Drosophila melanogaster Rbp1, RNA-binding protein 1

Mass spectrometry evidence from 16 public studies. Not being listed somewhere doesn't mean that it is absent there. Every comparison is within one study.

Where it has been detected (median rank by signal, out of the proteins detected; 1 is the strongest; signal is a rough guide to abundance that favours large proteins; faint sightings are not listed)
* larva	no. 950 of 5100 (2 studies, 790 to 1100)
* S2R+ cells	no. 880 of 4200 (1 study)
* head	no. 1000 of 5300 (3 studies, 860 to 2000)
* S2 cells (Drosophila melanogaster with Cricket paralysis virus)	no. 560 of 1400 (1 study)
* S2 cells	no. 570 of 1400 (1 study)
* testis	no. 1500 of 5700 (1 study)
* prepupa	no. 1800 of 6900 (1 study)
* whole body	no. 1300 of 3100 (3 studies, 940 to 1500)
* midgut	no. 1200 of 2400 (1 study)

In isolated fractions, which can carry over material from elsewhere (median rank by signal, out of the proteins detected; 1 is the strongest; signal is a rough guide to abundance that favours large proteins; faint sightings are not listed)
* L2-4 cells, final pellet	no. 84 of 3300 (1 study)
* embryo, nucleus	no. 170 of 3600 (1 study)
* L2-4 cells, chromatin	no. 380 of 3400 (1 study)
* L2-4 cells, membranes	no. 520 of 3900 (1 study)
* Kc167 cells, nucleus	no. 500 of 3600 (1 study)
* L2-4 cells, soluble nuclear extract	no. 640 of 3800 (1 study)
* L2-4 cells, cytoplasm	no. 620 of 3300 (1 study)
* S2 cells, lipid droplets	no. 1100 of 4100 (1 study)

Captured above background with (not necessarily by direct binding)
* UV crosslinked vs non-crosslinked — oligo-dT polyA+ RNA pull-downs from Drosophila S2 cells — 4.6x (n=3)
* formaldehyde crosslinked vs non-crosslinked — peptides released from oligo-dT pull-downs of Drosophila S2 cells — quantified only in FA (n=3)